# Mus musculus Mgst1 – Microsomal glutathione S-transferase 1

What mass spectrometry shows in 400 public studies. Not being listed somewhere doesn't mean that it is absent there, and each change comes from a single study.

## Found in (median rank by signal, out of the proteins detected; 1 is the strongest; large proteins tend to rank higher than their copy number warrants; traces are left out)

gonadal white adipocytes  no. 51 of 7600 (1 study)
hepatocytes  no. 39 of 3600 (6 studies, 6 to 450)
primary hepatocytes  no. 90 of 4900 (2 studies, 55 to 120)
intestinal epithelial cells  no. 140 of 7300 (1 study)
gonadal adipose tissue  no. 130 of 6400 (1 study)
liver  no. 120 of 4400 (98 studies, middle half 54 to 300)
peritoneal macrophages  no. 160 of 6800 (1 study)
liver-recruited macrophages  no. 130 of 4600 (1 study)
adipose tissue  no. 160 of 6500 (1 study)
subcutaneous white adipose tissue  no. 250 of 6100 (3 studies, 82 to 510)
gonadal white adipose tissue  no. 100 of 1000 (1 study)
visceral adipose tissue  no. 280 of 6300 (2 studies, 110 to 450)
subcutaneous adipose tissue  no. 290 of 6200 (2 studies, 65 to 510)
splenic red pulp macrophages  no. 320 of 6400 (1 study)
brown adipose tissue  no. 230 of 3300 (11 studies, middle half 200 to 430)
small intestine  no. 340 of 6900 (1 study)
reprogrammed hepatocytes  no. 280 of 3800 (1 study)
epididymal white adipose tissue  no. 330 of 4800 (5 studies, 60 to 830)
alveolar type 2 cells  no. 300 of 3700 (1 study)
bone marrow neutrophils  no. 360 of 3700 (4 studies, 280 to 570)
tendon  no. 360 of 3600 (1 study)
alveolar macrophages  no. 400 of 4000 (1 study)
small intestine epithelium  no. 410 of 4200 (2 studies, 380 to 450)
hepatoma cells  no. 640 of 8600 (1 study)
spinal cord macrophages  no. 640 of 8400 (1 study)
lung neutrophils  no. 470 of 4000 (2 studies, 460 to 490)
bone marrow  no. 590 of 6200 (3 studies, 560 to 860)
superior mesenteric artery  no. 370 of 2400 (1 study)
ovary  no. 640 of 6900 (2 studies, 540 to 740)
IMG microglial cells  no. 690 of 7700 (2 studies, 660 to 720)
lung  no. 630 of 5700 (18 studies, middle half 370 to 1100)
intestine  no. 800 of 7600 (3 studies, 580 to 1100)
Hoxb8-derived neutrophils  no. 590 of 3900 (1 study)
lymph node fibroblastic reticular cells  no. 510 of 2800 (1 study)
blood myeloid cells  no. 750 of 6000 (1 study)
paw skin  no. 830 of 6900 (2 studies, 820 to 840)
thoracic aorta  no. 910 of 7900 (1 study)
skin  no. 550 of 2700 (3 studies, 510 to 1000)
cultured microglia  no. 880 of 7000 (1 study)
macrophages  no. 840 of 5500 (2 studies, 700 to 970)
pulmonary artery smooth muscle cells  no. 540 of 2200 (1 study)
granulosa cells  no. 660 of 3200 (1 study)
skeletal muscle fibers  no. 500 of 1800 (1 study)
bone marrow-derived macrophages (Mus musculus with Mycobacterium avium)  no. 560 of 2100 (1 study)
nucleus pulposus  no. 800 of 4300 (1 study)
prostate  no. 700 of 3100 (2 studies, 360 to 1000)
peritoneal exudate cells  no. 880 of 4700 (1 study)
ear dermis  no. 580 of 2000 (1 study)
intestinal organoids  no. 890 of 4600 (3 studies, 380 to 1600)
LM3 cells  no. 1000 of 5800 (1 study)
tibialis anterior muscle  no. 710 of 2800 (1 study)
preosteoclasts  no. 1000 of 5600 (1 study)
stomach  no. 1300 of 7700 (3 studies, 800 to 2000)
Hoxb8-derived macrophages  no. 1000 of 4300 (1 study)
ileum  no. 920 of 3600 (2 studies, 680 to 1200)
astrocytes  no. 1300 of 6800 (2 studies, 1100 to 1400)
aorta  no. 1100 of 4600 (2 studies, 770 to 1300)
pancreatic epithelial cells  no. 1100 of 5400 (1 study)
Paneth cells  no. 1100 of 4600 (1 study)
right ventricle  no. 1100 of 4900 (3 studies, 1100 to 2300)
sciatic nerve  no. 1300 of 6700 (4 studies, 800 to 1500)
soleus muscle  no. 1100 of 4800 (5 studies, 420 to 3300)
large intestine  no. 1400 of 7300 (1 study)
cecum  no. 1000 of 4200 (1 study)
skeletal muscle  no. 980 of 3600 (7 studies, 710 to 1900)
brain endothelial cells  no. 1200 of 4900 (4 studies, 890 to 1500)
liver sinusoidal endothelial cells  no. 1300 of 6500 (1 study)
gastric epithelial cells  no. 1100 of 4400 (1 study)
spinal cord stem cell cultures  no. 1200 of 4900 (1 study)
bone marrow-derived dendritic cells  no. 940 of 2900 (2 studies, 750 to 1100)
quadriceps muscle  no. 1200 of 4200 (2 studies, 970 to 1300)
EpH4 cells  no. 770 of 1800 (1 study)
back skin  no. 1100 of 3600 (1 study)
left ventricle  no. 1300 of 4900 (4 studies, 1000 to 3200)
back skin dermis  no. 810 of 1900 (1 study)
jejunum  no. 1400 of 5400 (3 studies, 640 to 1500)
bone marrow-derived dendritic cells (Mus musculus with Murine coronavirus)  no. 970 of 2600 (1 study)
aortic root  no. 950 of 2400 (1 study)
bone marrow monocytes  no. 1200 of 4100 (1 study)
skin fibroblasts  no. 1400 of 5400 (1 study)
colon  no. 1200 of 3700 (8 studies, middle half 1100 to 1300)
cancer-associated fibroblasts  no. 1500 of 5500 (1 study)
kidney  no. 1400 of 5100 (19 studies, middle half 1200 to 2100)
E0771 cells  no. 1600 of 6000 (1 study)
3T3-L1 adipocytes  no. 1100 of 3000 (1 study)
distal colon  no. 1600 of 6000 (1 study)
testis  no. 1600 of 5500 (8 studies, middle half 1000 to 2000)
spleen  no. 1900 of 8100 (7 studies, 960 to 3800)
gastrocnemius muscle  no. 1300 of 3400 (5 studies, 690 to 1600)
B cells  no. 1300 of 3400 (1 study)
lens fiber cells  no. 1100 of 2300 (1 study)
dorsal root ganglion  no. 2000 of 7900 (3 studies, 1900 to 2400)
circle of Willis  no. 1500 of 4000 (1 study)
calvaria  no. 1600 of 4600 (1 study)
heart  no. 1600 of 4400 (18 studies, middle half 1100 to 2100)
embryonic fibroblasts  no. 1900 of 6400 (9 studies, middle half 1100 to 2500)
pericytes  no. 1700 of 5000 (1 study)
bone marrow-derived macrophages  no. 1900 of 6100 (9 studies, middle half 1200 to 3200)
cardiomyocytes  no. 1600 of 3900 (2 studies, 1200 to 2000)
Paneth cells (Mus musculus with Salmonella enterica)  no. 1700 of 4600 (1 study)
tenocytes  no. 2000 of 6200 (1 study)
pancreas  no. 2300 of 7400 (2 studies, 2200 to 2400)
MEF cells  no. 1900 of 5100 (1 study)
AML12 cells  no. 2000 of 5800 (2 studies, 1800 to 2300)
colon epithelial cells  no. 2000 of 5800 (4 studies, 660 to 3900)
AML cells  no. 2000 of 5600 (1 study)
saliva  no. 1400 of 2700 (1 study)
spinal cord neural stem cells  no. 2000 of 5400 (1 study)
lung fibroblasts  no. 2300 of 7100 (1 study)
synovial fluid  no. 1200 of 2000 (1 study)
cortico-hippocampal neurons  no. 1700 of 3800 (1 study)
hippocampal neurons  no. 2400 of 7300 (2 studies, 990 to 3800)
cardiac endothelial cells  no. 1300 of 2100 (1 study)
proximal colon  no. 2200 of 5900 (1 study)
pancreatic ductal adenocarcinoma xenograft (Homo sapiens with Mus musculus)  no. 1500 of 2800 (1 study)
sperm  no. 2000 of 4600 (2 studies, 1300 to 2700)
cortical cultures (Mus musculus with Human alphaherpesvirus 1)  no. 2000 of 4100 (1 study)
left atrium  no. 2300 of 5500 (1 study)
bone marrow inflammatory monocytes  no. 2500 of 6700 (1 study)
colon epithelium (Mus musculus with Citrobacter rodentium)  no. 2500 of 6300 (1 study)
pelvis  no. 2500 of 6100 (1 study)
thymus  no. 2800 of 7900 (2 studies, 2200 to 3400)
right atrium  no. 2400 of 5500 (1 study)
brainstem  no. 2300 of 5000 (2 studies, 1900 to 2800)
MH22a cells  no. 2700 of 6300 (1 study)
muscle  no. 2000 of 3500 (1 study)
forearm bone  no. 2800 of 6400 (1 study)
neural stem cells  no. 2200 of 4000 (1 study)
round spermatids  no. 2600 of 5200 (1 study)
cortical cultures  no. 2300 of 4200 (1 study)
bone marrow pro/pre-B cells  no. 2300 of 4200 (1 study)
lung tumor  no. 2700 of 5500 (1 study)
calvarial osteoblasts  no. 2600 of 4800 (1 study)
hippocampus  no. 3100 of 6600 (7 studies, 2500 to 5100)
bEnd.3 cells  no. 2800 of 5300 (2 studies, 2400 to 3200)
cerebellum  no. 3100 of 6500 (2 studies, 2300 to 4000)
microglia  no. 3000 of 6000 (5 studies, 1200 to 3900)
glomerulus  no. 2500 of 4100 (2 studies, 2300 to 2700)
spinal cord  no. 2400 of 3500 (3 studies, 1900 to 4400)
kidney tubules  no. 3200 of 6100 (2 studies, 2700 to 3600)
forepaw  no. 2400 of 3500 (1 study)
cortical astrocytes  no. 3300 of 6500 (1 study)
cardiac outflow tract  no. 3200 of 6200 (1 study)
spleen B cells  no. 3000 of 5300 (1 study)
posterior presomitic mesoderm  no. 3600 of 7400 (1 study)
femur  no. 3300 of 6200 (1 study)
C2C12 myotubes  no. 3100 of 5400 (2 studies, 2100 to 4200)
podocytes  no. 3700 of 7400 (1 study)
cortex  no. 3600 of 6700 (1 study)
brain  no. 3700 of 6700 (5 studies, 2800 to 4300)
cerebral cortex  no. 3900 of 7100 (2 studies, 3600 to 4100)
hypothalamus  no. 3800 of 6700 (4 studies, 1200 to 4100)
Hepa 1-6 cells  no. 4100 of 7800 (1 study)
blood progenitor cells  no. 4200 of 8300 (1 study)
leukemia stem cells  no. 3800 of 6100 (2 studies, 2300 to 5300)
striatum  no. 4100 of 6700 (2 studies, 2800 to 5400)
CD4+ T cells  no. 4300 of 7200 (2 studies, 4100 to 4500)
anterior presomitic mesoderm  no. 4400 of 7500 (1 study)
N9 microglia  no. 4100 of 6300 (1 study)
primary neurons  no. 5100 of 9200 (1 study)
glomeruli  no. 5400 of 9700 (1 study)
retina  no. 4600 of 6900 (2 studies, 4100 to 5000)
ML-1 cells  no. 4700 of 7000 (1 study)
kidney glomerulus  no. 5300 of 8800 (1 study)

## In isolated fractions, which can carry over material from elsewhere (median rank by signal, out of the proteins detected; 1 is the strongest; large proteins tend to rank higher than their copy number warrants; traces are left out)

liver, membranes  no. 35 of 3500 (1 study)
liver, cytoplasm  no. 51 of 6600 (1 study)
liver, mitochondria  no. 39 of 1600 (7 studies, 6 to 120)
lung, integral membranes  no. 59 of 2200 (1 study)
gonadal white adipocytes, culture medium  no. 110 of 6900 (1 study)
adipocytes, extracellular vesicles  no. 67 of 1800 (1 study)
liver, nuclear extract  no. 160 of 6500 (1 study)
primary hepatocytes, insoluble fraction  no. 94 of 2200 (1 study)
mesothelial cells, membranes  no. 170 of 6000 (1 study)
urinary bladder, integral membranes  no. 140 of 1800 (1 study)
B16-F10 cells, protein aggregates  no. 160 of 1400 (1 study)
intestine, integral membranes  no. 250 of 1900 (1 study)
liver, extracellular matrix  no. 370 of 2800 (1 study)
brown adipose tissue, mitochondria  no. 240 of 1000 (3 studies, 140 to 600)
E0771 LM2 cells, plasma membrane  no. 430 of 3300 (1 study)
bone marrow, membranes  no. 690 of 8500 (1 study)
liver, post-nuclear supernatant  no. 470 of 3800 (1 study)
liver, nucleus  no. 480 of 2800 (1 study)
brown adipocytes, mitochondria  no. 520 of 3200 (1 study)
heart, mitochondria  no. 580 of 3000 (1 study)
liver, pericentric heterochromatin  no. 490 of 2100 (1 study)
lung, nuclear extract  no. 910 of 7400 (1 study)
heart, membranes  no. 630 of 2700 (1 study)
intestinal organoids, mitochondria  no. 700 of 2700 (1 study)
small intestinal epithelial cells, membranes  no. 1100 of 6400 (1 study)
brain microvessels, microvascular fragments  no. 1500 of 9100 (1 study)

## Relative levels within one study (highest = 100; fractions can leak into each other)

liver mitochondria 100, brown adipose tissue mitochondria 3, kidney mitochondria 1, heart mitochondria 1
liver 100, skeletal muscle 37, spleen 27, lung 24, down to cerebellum 17
liver 100, kidney 7, brain 6
lung 100, kidney 9
BV-2 cells 100, cultured microglia 61, microglia 2
liver 100, kidney 13, brain 12
gonadal adipose tissue 100, liver 95, subcutaneous white adipose tissue 58, skeletal muscle 11, down to brain 1
paw skin 100, sciatic nerve 70, dorsal root ganglion 27, dorsal spinal cord 26
posterior presomitic mesoderm 100, anterior presomitic mesoderm 54, somites 21
fractions of 4T1 cells: 2800 g pellet 100, blebbisomes 31, large extracellular vesicles 24, small extracellular vesicles 4

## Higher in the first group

smooth muscle Srf knockout vs Cre-negative control [whole aorta of Srf-floxed mice treated with tamoxifen]: 1.9-fold (n=6)
PGN4.9 nanoadjuvant vs no nanoadjuvant, in IL-4-polarised macrophages [bone marrow-derived macrophages from C57BL/6 mice differentiated in culture with M-CSF]: 3.8-fold (n=3)
wild-type C. rodentium-attached cells (6 dpi) vs uninfected [EpCAM+ colonic epithelial cells sorted from distal colon of C57BL/6 mice]: 1.4-fold (n=3)
CRM12 C. rodentium-attached cells (6 dpi) vs uninfected [EpCAM+ colonic epithelial cells sorted from distal colon of C57BL/6 mice]: 1.4-fold (n=3)
lysolecithin lesion at 7 dpi vs no injection [corpus callosum of mice]: 1.9-fold (n=4)
lysolecithin lesion at 14 dpi vs no injection [corpus callosum of mice]: 2.4-fold (n=5)
CYLD-deficient vs wild-type, day 3 of reprogramming [mouse embryonic fibroblasts and early iPSC colonies during reprogramming with Yamanaka factors]: 1.8-fold (n=3)
aged (24 months) vs young (2 months) [decellularized extracellular matrix of heart tissue from mice]: 1.9-fold (n=3)
Alpk3 W1538X mutant (control AAV9) vs wild type [hearts of adult C57BL/6J mice]: 2-fold (n=5)
day 4 neutrophils vs day 0 progenitors, control cells [neutrophils differentiated from mouse Hoxb8 cells for 4 days vs mouse Hoxb8 cell-derived progenitors, before differentiation]: quantified only in d4 control (n=3)
differentiated enterocyte-like state (Wnt inhibition with IWP-2) vs crypt-like state (Wnt stimulation with CHIR99021) [mini-gut organoids grown from mouse Lgr5+ intestinal stem cells in Matrigel]: 4-fold (n=3)
differentiated (Wnt inhibition, IWP-2) vs crypt-like (Wnt stimulation, CHIR99021) [mini-gut organoids grown in Matrigel from mouse Lgr5+ intestinal stem cells]: 4-fold (n=3)
sepsis-associated acute kidney injury vs sepsis without kidney injury, both 24 h after LPS [kidney of adult male C57BL/6 mice]: 1.6-fold (n=6)
high-fat diet, L-NAME and chronic hypoxia vs standard chow diet [left ventricle of adult mice]: 2.1-fold (n=5)
lanifibranor (30 mg/kg, 21 days) vs vehicle [liver of female Lal-/- (lysosomal acid lipase-deficient) mice]: 2.2-fold (n=4)
tirapazamine-resistant subline (kept in 5 µM tirapazamine) vs parental line [mouse MH22a hepatoma cells]: 1.4-fold (n=3)
monocytic MDSC vs TAM [purified monocytic myeloid-derived suppressor cells differentiated ex vivo from bone marrow of C57BL/6 mice vs ex vivo differentiated bone marrow-derived myeloid cells of C57BL/6 mice cultured in B16F0-MCSF conditioned medium]: 9.7-fold (n=3)
cerulein-induced acute pancreatitis vs sham [pancreas of mice]: 1.7-fold (n=6)
24 h 2D culture of primary hepatocytes vs whole liver [primary hepatocytes isolated from liver of adult male C57BL/6NTac mice and 2D-cultured vs liver of adult male C57BL/6NTac mice]: 4.3-fold (n=8)
14-week-old vs 4-week-old females [sciatic nerve of C57BL/6J mice]: 1.8-fold (n=3)
dietary restriction vs ad libitum feeding [small intestinal crypts of young mice]: 1.6-fold (n=4)
4 weeks vs 1 week of age [spleen of C57BL/6J mice]: 2.5-fold (n=10)
Mov10l1 conditional knockout vs littermate control [testes of adult mice]: 1.5-fold (n=5)

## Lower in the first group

Lactobacillus reuteri lysate vs untreated, day 8 of differentiation [3T3-L1 adipocytes differentiated in culture]: 1.9-fold (n=4)
obese vs lean mice, ultracentrifugation-isolated AdEVs [adipocyte-derived extracellular vesicles from epididymal white adipose tissue of male C57BL/6J mice, isolated by ultracentrifugation]: 1.7-fold (n=4)
activated vs naive [primary B cells from mouse lymph nodes]: quantified only in Naive (n=3)
LPS and IL-4 (24 h) vs naive [CD19+ B cells sorted from lymph nodes of adult C57BL/6 mice]: 2.6-fold (n=3)
anti-CD40 + IL-4 (40 h) vs naive [B cells purified from lymph nodes of adult C57BL/6 mice]: 7.2-fold (n=3)
anti-IgM (40 h) vs naive [B cells purified from lymph nodes of adult C57BL/6 mice]: 3.5-fold (n=3)
anti-IgM + anti-CD40 (40 h) vs naive [B cells purified from lymph nodes of adult C57BL/6 mice]: quantified only in naive (n=3)
anti-IgM + anti-CD40 + IL-4 (40 h) vs naive [B cells purified from lymph nodes of adult C57BL/6 mice]: quantified only in naive (n=3)
high-fat diet vs normal chow diet [interscapular brown adipose tissue of mice]: 1.6-fold (n=4)
12 weeks high-fat diet vs chow diet, in wild type [brown adipose tissue of mice]: 1.5-fold (n=4)
day 3 vs day 0 of reprogramming, wild-type [mouse embryonic fibroblasts and early iPSC colonies during reprogramming with Yamanaka factors]: 2.6-fold (n=3)
muscle-specific Taz knockout vs wild type, both on high-fat diet with fish oil [gastrocnemius muscle of adult male mice]: 1.7-fold (n=4)
LPS (24 h) vs untreated, in Kdm5b knockout cells [immortalized adult-derived mouse microglial (IMG) cells]: 2.3-fold (n=3)
DEN-induced tumor vs saline-treated liver [mitochondria isolated from liver of adult C3H/HeJ mice]: 2.9-fold (n=8)
DEN-induced tumor vs nontumor tissue of DEN-treated mice [mitochondria isolated from liver of adult C3H/HeJ mice]: 2.5-fold (n=9)
Apc/Smad4 intestinal cancer cachexia vs wild-type littermates, females [liver of C57BL/6N-background mice]: 1.5-fold (n=2)
Apc/Smad4 intestinal cancer cachexia vs wild-type littermates, males [liver of C57BL/6N-background mice]: 1.5-fold (n=2)
NPLC0393 vs no NPLC0393, both with CCl4 [liver of male C57BL/6 mice]: 1.8-fold (n=3)
MYC-driven hepatocellular carcinoma (MYC on) vs normal liver (MYC off) [liver of LAP-tTA/tetO-MYC mice]: 23-fold (n=9)
liver-specific Lonp1 knockout vs wild type [liver of mice]: 2.3-fold (n=3)
bleomycin-induced fibrosis at day 28 vs healthy day 0 [lung tissue of mice]: 1.6-fold (n=4)
bleomycin vs saline, in Vcan heterozygous mice [lung tissue of mice]: 2.1-fold (n=3)
bleomycin (21 days) vs PBS, in wild type [lung of adult C57BL/6J mice]: 1.8-fold (n=3)
low arginine vs normal arginine medium, both with DMSO [mouse MBEC4 brain microvascular endothelial cells]: 1.7-fold (n=3)
smooth muscle-specific LRP1 knockout vs wild type [superior mesenteric artery of 14-week-old mice]: 1.8-fold (n=4)

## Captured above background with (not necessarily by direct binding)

TurboID-expressing cells vs untransduced cells, both with biotin and PBS [streptavidin pull-downs of biotinylated proteins from BV-2 mouse microglia expressing TurboID alone vs streptavidin pull-downs of biotinylated proteins from untransduced BV-2 mouse microglia]: quantified only in TurboID PBS (n=3)

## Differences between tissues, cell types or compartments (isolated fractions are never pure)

CD11b-high vs CD11b-low precursors, both from control mice [Mus musculus bone marrow monocytes]: 1.7-fold higher (n=4)
isolated brain endothelial cells vs full brain tissue [Mus musculus]: 5.6-fold higher (n=4)
cTECs vs mTECs [Mus musculus]: 1.5-fold lower (n=3)
cranial vs spinal motor neurons, both untreated at 0 h [Mus musculus]: 1.6-fold lower (n=2)
heart vs brown adipose tissue [Mus musculus mitochondria]: 43-fold lower (n=5)
kidney vs liver [Mus musculus mitochondria]: 380-fold lower (n=5)
kidney vs liver, ZT4 [Mus musculus nuclear extract]: 41-fold lower (n=3)
kidney vs liver, ZT7 [Mus musculus nuclear extract]: 81-fold lower (n=3)
kidney vs liver, ZT10 [Mus musculus nuclear extract]: 23-fold lower (n=3)
left atrium vs left ventricle [heart tissue of mice]: 3.1-fold higher (n=3)
Lgr5-high cells vs Lgr5-low cells [Mus musculus]: 1.5-fold higher (n=12)
liver vs heart [Mus musculus mitochondria]: 1400-fold higher (n=5)
lobule layer 8 vs lobule layer 1 [hepatocytes sorted by CD73 and E-cadherin from mouse liver]: 2-fold lower (n=5)
liver vs kidney [Mus musculus]: 4.8-fold higher (n=4)
liver vs brain [Mus musculus]: 15-fold higher (n=2)
liver vs brain [Mus musculus]: 8.5-fold higher (n=2)
lung vs kidney [Mus musculus]: 9.1-fold higher (n=3)
lung vs liver [Mus musculus membranes]: 12-fold lower (n=3)
lung vs liver, ZT7 [Mus musculus nuclear extract]: 9.2-fold lower (n=3)
lung vs liver, ZT10 [Mus musculus nuclear extract]: 13-fold lower (n=3)
sorted mast cells vs total peritoneal exudate cells [Mus musculus]: 8.2-fold lower (n=6)
epithelial cell-enriched fraction vs whole jejunum tissue [Mus musculus]: 1.6-fold higher (n=9)
somites vs anterior PSM at timepoint 1 [Mus musculus]: 1.9-fold lower (n=4)
tendon vs central muscle [soleus muscle of mice, dissected into parts]: 9.5-fold higher (n=4)